# PS 20:0_18:2

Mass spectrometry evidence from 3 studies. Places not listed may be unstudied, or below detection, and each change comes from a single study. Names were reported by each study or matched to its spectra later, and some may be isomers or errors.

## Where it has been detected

  liver (Mus musculus) — 2 studies
  ear skin (Mus musculus) — 1 study

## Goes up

  LPS (24 h) vs vehicle — liver of pregnant mice at gestational day 17 — 1.5× (n=6)